## PA14_72260, Putative acetyltransferase, Pseudomonas aeruginosa [A0A0H2ZJJ1]

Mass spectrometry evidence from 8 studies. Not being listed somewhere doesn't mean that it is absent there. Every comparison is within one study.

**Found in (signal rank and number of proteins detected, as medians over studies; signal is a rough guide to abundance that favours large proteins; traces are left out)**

cultured cells [rank 880 of 2600 (7 studies, 190 to 2600)]

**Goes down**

nutrient-replete growth vs 48 h nitrogen starvation [Pseudomonas aeruginosa UCBPP-PA14 cells in MOPS minimal medium]: 35-fold (n=4)
3 h vs 1 h of growth [Pseudomonas aeruginosa PA14 liquid cultures]: 3.7-fold (n=4)